GST Glutathione S-transferase, Oryza sativa [Q7XCK0]

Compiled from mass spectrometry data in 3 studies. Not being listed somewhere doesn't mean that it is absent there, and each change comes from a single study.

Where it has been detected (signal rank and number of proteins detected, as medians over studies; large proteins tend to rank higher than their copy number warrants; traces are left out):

* shoot (Oryza sativa with Rhizoctonia solani)  rank 130 of 4300 (1 study)
* shoot  rank 170 of 4300 (1 study)
* leaf (Oryza sativa with Schizotetranychus oryzae)  rank 210 of 510 (1 study)
* seedling  rank 950 of 4200 (1 study)

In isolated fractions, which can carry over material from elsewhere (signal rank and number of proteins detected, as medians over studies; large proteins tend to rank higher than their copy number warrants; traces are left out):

* shoot, extracellular vesicles  rank 1100 of 3900 (1 study)